Title: RMDN2 (Regulator of microtubule dynamics 2), Sus scrofa

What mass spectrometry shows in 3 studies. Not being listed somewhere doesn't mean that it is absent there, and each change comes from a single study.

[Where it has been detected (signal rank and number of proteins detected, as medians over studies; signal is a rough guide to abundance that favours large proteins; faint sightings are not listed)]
sperm	rank 1000 of 1700 (1 study)
liver	rank 3900 of 5600 (1 study)

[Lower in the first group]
360 days vs 60 days of age, in backfat of Ningxiang barrow pigs: 1.3× (n=3)